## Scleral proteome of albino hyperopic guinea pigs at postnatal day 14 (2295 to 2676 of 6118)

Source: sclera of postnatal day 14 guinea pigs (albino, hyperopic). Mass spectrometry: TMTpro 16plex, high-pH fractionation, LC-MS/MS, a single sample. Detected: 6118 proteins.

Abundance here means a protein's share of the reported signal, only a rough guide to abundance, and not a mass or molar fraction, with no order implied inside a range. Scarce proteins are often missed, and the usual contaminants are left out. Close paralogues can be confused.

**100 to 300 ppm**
AGFG1 (Arf-GAP domain-containing protein); AGO3 (Uncharacterized protein); APAF1 (Apoptotic protease-activating factor 1); ARFGEF2 (SEC7 domain-containing protein); BCAP29 (Uncharacterized protein); BNIP1 (Uncharacterized protein); C18orf32 (Uncharacterized protein); CADM1 (Cell adhesion molecule 1); CASQ1 (Calsequestrin); CDC42BPA (Uncharacterized protein); CDR2L (Uncharacterized protein); CNTN1 (Uncharacterized protein); COASY (CTP_transf_like domain-containing protein); COPZ2 (Clat_adaptor_s domain-containing protein); COX7A2L (Uncharacterized protein); CPOX (Uncharacterized protein); CTSH (Uncharacterized protein); CYC1 (Cytochrome c domain-containing protein); DHX29 (ATP-dependent RNA helicase DHX29); DNAJC11 (J domain-containing protein); EEF1A2 (Elongation factor 1-alpha); EFHD2 (Uncharacterized protein); EMC2 (TPR_REGION domain-containing protein); EMC7 (DUF2012 domain-containing protein).
EXOC3 (Uncharacterized protein); FAM50A (Uncharacterized protein); FNTA (Uncharacterized protein); H0VEH1 (NIPSNAP domain-containing protein); HNRNPH2 (Uncharacterized protein); HSD17B11 (Uncharacterized protein); IDE (Uncharacterized protein); IPO9 (Importin 9); ISG15 (Uncharacterized protein); JAM3 (Uncharacterized protein); LOC100715002 (MOB-like protein phocein); LOC100717486 (UBIQUITIN_CONJUGAT_2 domain-containing protein); LOC100719714 (Dehydrogenase/reductase SDR family member 4); LOC100726236 (Protein kinase domain-containing protein); MAD1L1 (Uncharacterized protein); MAP1LC3A (Uncharacterized protein); MECR (PKS_ER domain-containing protein); MTCH2 (Uncharacterized protein); NAA50 (N-acetyltransferase domain-containing protein); NEK7 (NIMA related kinase 7); NRDC (Uncharacterized protein); NUDT5 (Nudix hydrolase domain-containing protein); OCIAD1 (OCIA domain-containing protein); P4HA2 (Uncharacterized protein).
PCCB (Uncharacterized protein); PDK1 (Protein-serine/threonine kinase); PEF1 (Uncharacterized protein); PEX19 (Uncharacterized protein); PIN1 (Peptidyl-prolyl cis-trans isomerase); PPP2R5A (Serine/threonine-protein phosphatase 2A 56 kDa regulatory subunit); PRMT5 (Protein arginine N-methyltransferase 5); PRPH2 (Uncharacterized protein); PSMB2 (Proteasome subunit beta); Psmd10 (ANK_REP_REGION domain-containing protein); PUM1 (PUM-HD domain-containing protein); PVALB (Parvalbumin alpha); Q9EQQ1 (Beta-2-microglobulin); RAC1 (Ras-related C3 botulinum toxin substrate 1); RBM22 (Uncharacterized protein); S100B (Protein S100); SCFD2 (Uncharacterized protein); SNRNP40 (WD_REPEATS_REGION domain-containing protein); SYAP1 (BSD domain-containing protein); TIMM50 (Mitochondrial import inner membrane translocase subunit TIM50); TRAPPC3 (Trafficking protein particle complex subunit); UAP1L1 (Uncharacterized protein); UBA5 (ThiF domain-containing protein); UBE4A (U-box domain-containing protein).
UNC119B (GMP_PDE_delta domain-containing protein).

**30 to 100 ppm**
A0A286X9V2 (Ig-like domain-containing protein); A0A286XAU1 (Ig-like domain-containing protein); A0A286XGX3 (PDZ domain-containing protein); A0A286XJA4 (Ig-like domain-containing protein); ABHD16A (AB hydrolase-1 domain-containing protein); ACOT11 (Uncharacterized protein); Acox1 (Acyl-coenzyme A oxidase); ACYP1 (Acylphosphatase); ADAM10 (Uncharacterized protein); AFAP1 (Uncharacterized protein); AGA (Uncharacterized protein); ALOX5 (Uncharacterized protein); ANKRD13A (ANK_REP_REGION domain-containing protein); ANTXR1 (VWFA domain-containing protein); APBB2 (Uncharacterized protein); APLP2 (Amyloid beta precursor like protein 2); ARHGAP5 (Uncharacterized protein); ARL3 (Uncharacterized protein); ARL6IP5 (PRA1 family protein); ARPC3 (Actin-related protein 2/3 complex subunit 3).
ASRGL1 (Uncharacterized protein); ATAD1 (AAA domain-containing protein); ATG7 (Ubiquitin-like modifier-activating enzyme ATG7); BCKDHB (Transket_pyr domain-containing protein); Btf3 (Transcription factor BTF3); C5orf51 (RAB7A interacting MON1-CCZ1 complex subunit 1); C9orf64 (Queuosine salvage protein); CAMK1 (Protein kinase domain-containing protein); CANT1 (Uncharacterized protein); CAP2 (Adenylyl cyclase-associated protein); CAV2 (Caveolin); CAVIN3 (Uncharacterized protein); Cbx3 (Uncharacterized protein); CC2D1B (C2 domain-containing protein); CCDC80 (Uncharacterized protein); CD14 (Uncharacterized protein); CD276 (Uncharacterized protein); CD99L2 (Uncharacterized protein); CDC42BPG (CDC42 binding protein kinase gamma); CELF1 (Uncharacterized protein).
Cetn2 (Uncharacterized protein); CGGBP1 (Uncharacterized protein); CHMP1A (Uncharacterized protein); CHMP2A (Uncharacterized protein); CHMP5 (Uncharacterized protein); CIRBP (RRM domain-containing protein); CLEC3A (C-type lectin domain-containing protein); Clic6 (Chloride intracellular channel protein); CLPTM1L (Uncharacterized protein); COII (Cytochrome c oxidase subunit 2); COMMD10 (COMM domain-containing protein); Coro7 (Coronin); CPSF7 (RRM domain-containing protein); Crip1 (LIM zinc-binding domain-containing protein); Crygs (GammaS-crystallin); CTCF (CCCTC-binding factor); CYB5R1 (NADH-cytochrome b5 reductase); CZIB (Uncharacterized protein); Dad1 (Dolichyl-diphosphooligosaccharide--protein glycosyltransferase subunit DAD1); DAZAP1 (Uncharacterized protein).
DCTD (CMP/dCMP-type deaminase domain-containing protein); DDX50 (Uncharacterized protein); DDX58 (RNA helicase); DHRS11 (Uncharacterized protein); DHX36 (Uncharacterized protein); Diablo (Uncharacterized protein); Dlst (Lipoyl-binding domain-containing protein); DNAJB1 (J domain-containing protein); DNAJC9 (J domain-containing protein); DNASE2 (Uncharacterized protein); DNPH1 (2'-deoxynucleoside 5'-phosphate N-hydrolase 1); DPP9 (Uncharacterized protein); DSC2 (Uncharacterized protein); Dtd1 (D-aminoacyl-tRNA deacylase); DTNA (Dystrobrevin); EEF1E1 (GST C-terminal domain-containing protein); EIF2B4 (Uncharacterized protein); EPN3 (ENTH domain-containing protein); EXOC1 (Sec3-PIP2_bind domain-containing protein); EXOC8 (PH domain-containing protein).
FAHD2A (FAA_hydrolase domain-containing protein); FAM114A2 (Uncharacterized protein); FBP2 (FBPase domain-containing protein); FBXW8 (Uncharacterized protein); FCHO2 (Uncharacterized protein); FDX1 (2Fe-2S ferredoxin-type domain-containing protein); FDXR (NADPH:adrenodoxin oxidoreductase, mitochondrial); FLRT2 (Fibronectin type-III domain-containing protein); FMR1 (Uncharacterized protein); FUCA1 (Alpha-L-fucosidase); GALNT1 (Polypeptide N-acetylgalactosaminyltransferase); GCDH (Uncharacterized protein); GDPD1 (GP-PDE domain-containing protein); GIT2 (Uncharacterized protein); Gnat1 (Alpha-transducin); GPR107 (Uncharacterized protein); Gpx4 (Glutathione peroxidase); GRIPAP1 (Uncharacterized protein); GSTZ1 (Uncharacterized protein); GYG1 (Uncharacterized protein).
HABP2 (Uncharacterized protein); HECTD1 (HECT domain E3 ubiquitin protein ligase 1); HTRA1 (PDZ domain-containing protein); HTRA2 (PDZ domain-containing protein); IFIT1B (Uncharacterized protein); ILKAP (PPM-type phosphatase domain-containing protein); INPP1 (Uncharacterized protein); ITGB2 (Integrin beta); IWS1 (TFIIS N-terminal domain-containing protein); KDELC2 (CAP10 domain-containing protein); KIF13A (Kinesin motor domain-containing protein); KIRREL1 (Uncharacterized protein); KPNA4 (Importin subunit alpha); LAMTOR2 (Robl_LC7 domain-containing protein); LARP1 (HTH La-type RNA-binding domain-containing protein); lcncavp6 (Allergen lipocalin Cav-p-6); LIMD1 (Uncharacterized protein); LIX1L (Uncharacterized protein); LLGL1 (LLGL domain-containing protein); LMAN2L (L-type lectin-like domain-containing protein).
LOC100719363 (Histone H3); Lrrfip1 (Uncharacterized protein); LSM14A (Uncharacterized protein); Lsm4 (U6 snRNA-associated Sm-like protein LSm4); Lsp1 (Uncharacterized protein); LYPLA1 (Abhydrolase_2 domain-containing protein); LYPLA2 (Abhydrolase_2 domain-containing protein); MAN1A2 (alpha-1,2-Mannosidase); METTL16 (U6 small nuclear RNA (adenine-(43)-N(6))-methyltransferase); MFAP1 (MFAP1 domain-containing protein); Mia2 (Uncharacterized protein); MINK1 (Uncharacterized protein); MPP1 (Uncharacterized protein); MRE11 (Double-strand break repair protein); MRI1 (Methylthioribose-1-phosphate isomerase); MRPL12 (Uncharacterized protein); MSI2 (RRM domain-containing protein); MTHFR (Methylenetetrahydrofolate reductase); MTX2 (Uncharacterized protein); Mycbp (Uncharacterized protein).
MYCBP2 (Uncharacterized protein); MYL9 (Uncharacterized protein); MYO1B (Uncharacterized protein); NAGA (Alpha-galactosidase); NCALD (Uncharacterized protein); NDUFB9 (Uncharacterized protein); NDUFS5 (Uncharacterized protein); NDUFS7 (Oxidored_q6 domain-containing protein); NDUFS8 (Uncharacterized protein); Nfs1 (Aminotran_5 domain-containing protein); NGEF (Uncharacterized protein); NIF3L1 (NIF3-like protein 1); NIT1 (CN hydrolase domain-containing protein); NMT1 (Glycylpeptide N-tetradecanoyltransferase); Nop2 (SAM_MT_RSMB_NOP domain-containing protein); NSDHL (3Beta_HSD domain-containing protein); NUDT9 (Nudix hydrolase domain-containing protein); NUFIP2 (Uncharacterized protein); NUP133 (Nucleoporin_C domain-containing protein); NUP160 (Uncharacterized protein).
NUP50 (RanBD1 domain-containing protein); NUP62 (Nsp1_C domain-containing protein); OSTF1 (Uncharacterized protein); OTUD6B (OTU domain-containing protein); OXR1 (LysM domain-containing protein); Paip1 (MIF4G domain-containing protein); PARVB (Uncharacterized protein); PBDC1 (Polysacc_synt_4 domain-containing protein); PBRM1 (Uncharacterized protein); PCBD2 (Uncharacterized protein); Pcnp (Uncharacterized protein); PCOLCE2 (Procollagen C-endopeptidase enhancer 2); PDAP1 (PP28 domain-containing protein); PDGFRA (Platelet-derived growth factor receptor alpha); PDGFRL (Uncharacterized protein); PDK3 (Protein-serine/threonine kinase); PELO (Protein pelota homolog); PFDN1 (Uncharacterized protein); PFDN5 (Uncharacterized protein); PGAM2 (Phosphoglycerate mutase).
PI4K2A (PI3K/PI4K domain-containing protein); PI4KA (Uncharacterized protein); PIGT (Uncharacterized protein); PKD2 (EF-hand domain-containing protein); PLEKHF1 (Uncharacterized protein); PLGRKT (Uncharacterized protein); PMEL (PKD domain-containing protein); PMPCA (Uncharacterized protein); PNPT1 (S1 motif domain-containing protein); POMK (Protein kinase domain-containing protein); PON3 (Uncharacterized protein); PPME1 (Protein phosphatase methylesterase 1); PPP2R5E (Serine/threonine-protein phosphatase 2A 56 kDa regulatory subunit); PSMB3 (Proteasome subunit beta); PTER (Uncharacterized protein); PTMS (Parathymosin); PTPN9 (Protein tyrosine phosphatase, non-receptor type 9); PTRH2 (Uncharacterized protein); PXN (Uncharacterized protein); RAB27B (Uncharacterized protein).
RABGAP1L (Uncharacterized protein); Rad50 (Zinc-hook domain-containing protein); RALA (Uncharacterized protein); RALBP1 (Rho-GAP domain-containing protein); RBKS (Ribokinase); RBM12 (Uncharacterized protein); RBM8A (RNA-binding protein 8A); RBP4 (Apolipoprotein D); REXO2 (Exonuclease domain-containing protein); RFC5 (AAA domain-containing protein); Rmdn1 (Uncharacterized protein); Rmdn2 (Uncharacterized protein); RNF114 (Uncharacterized protein); RNF40 (E3 ubiquitin protein ligase); Rpl18 (Ribosomal_L18e/L15P domain-containing protein); RUFY2 (Uncharacterized protein); SAFB2 (Uncharacterized protein); SAR1B (Uncharacterized protein); Sarnp (SAP domain-containing protein); SCAMP2 (Secretory carrier-associated membrane protein).
SCAMP3 (Secretory carrier-associated membrane protein); SCRIB (Uncharacterized protein); SDCBP (Uncharacterized protein); Selenof (Sep15_SelM domain-containing protein); SELENOM (Sep15_SelM domain-containing protein); SELENON (EF-hand domain-containing protein); Sept3 (Septin-type G domain-containing protein); SETD7 (Histone-lysine N-methyltransferase SETD7); SF3B6 (RRM domain-containing protein); SH3BGRL (SH3 domain-binding glutamic acid-rich-like protein 1); SH3KBP1 (Uncharacterized protein); SLCO2A1 (Solute carrier organic anion transporter family member); SMAD2 (Mothers against decapentaplegic homolog); SMAP1 (Arf-GAP domain-containing protein); SMARCC1 (Uncharacterized protein); Sms (PABS domain-containing protein); SNCA (Alpha-synuclein); SNCG (Gamma-synuclein); Snrpd3 (Small nuclear ribonucleoprotein Sm D3); SNX17 (Uncharacterized protein).
SNX8 (PX domain-containing protein); SRPRB (Uncharacterized protein); SRRM1 (PWI domain-containing protein); SRRM2 (CTD domain-containing protein); SSRP1 (FACT complex subunit SSRP1); STAM (Uncharacterized protein); STK24 (Protein kinase domain-containing protein); STOML2 (PHB domain-containing protein); STUB1 (Uncharacterized protein); STX4 (t-SNARE coiled-coil homology domain-containing protein); SUMO3 (Small ubiquitin-related modifier); SUN1 (SUN domain-containing protein); TACC1 (TACC_C domain-containing protein); TAOK1 (Protein kinase domain-containing protein); TBC1D8B (Uncharacterized protein); Tbce (CAP-Gly domain-containing protein); TBK1 (Protein kinase domain-containing protein); TGFB1I1 (Uncharacterized protein); THOC1 (Death domain-containing protein); THOC2 (Uncharacterized protein).
THYN1 (EVE domain-containing protein); TIA1 (Uncharacterized protein); TKFC (Uncharacterized protein); Tm9sf1 (Transmembrane 9 superfamily member); TM9SF4 (Transmembrane 9 superfamily member); TMBIM1 (Uncharacterized protein); TMOD2 (Uncharacterized protein); TMTC3 (TPR_REGION domain-containing protein); TMX1 (Thioredoxin domain-containing protein); Tmx2 (Thioredoxin domain-containing protein); TMX3 (Thioredoxin domain-containing protein); TMX4 (Thioredoxin domain-containing protein); TNMD (Tenomodulin); TOM1L2 (Uncharacterized protein); TPD52 (Uncharacterized protein); TRAPPC8 (Uncharacterized protein); TRIM56 (Uncharacterized protein); TRIP12 (Thyroid hormone receptor interactor 12); TRIP6 (Uncharacterized protein); TRIR (Uncharacterized protein).
TSN (Uncharacterized protein); TUBA4A (Tubulin alpha chain); TUBB3 (Tubulin beta chain); TXN2 (Thioredoxin domain-containing protein); TXNL4A (Thioredoxin-like protein); UBE2E2 (UBIQUITIN_CONJUGAT_2 domain-containing protein); UBE2I (UBIQUITIN_CONJUGAT_2 domain-containing protein); UBE2Z (UBIQUITIN_CONJUGAT_2 domain-containing protein); UBE3A (Ubiquitin-protein ligase E3A); UBXN1 (Uncharacterized protein); UBXN4 (UBX domain protein 4); UFC1 (Ubiquitin-fold modifier-conjugating enzyme 1); UFSP2 (Uncharacterized protein); VASP (WH1 domain-containing protein); VIT (Uncharacterized protein); VPS25 (Uncharacterized protein); VPS26C (Uncharacterized protein); VPS52 (Uncharacterized protein); WDR12 (Ribosome biogenesis protein WDR12); WDR82 (WD_REPEATS_REGION domain-containing protein).
XPC (Uncharacterized protein); XPO5 (Exportin 5); XRCC4 (Uncharacterized protein); YAP1 (Uncharacterized protein); YTHDF3 (YTH domain-containing protein); ZBTB20 (Uncharacterized protein); ZC2HC1A (Uncharacterized protein); ZNF207 (Uncharacterized protein); ZYX (Zyxin).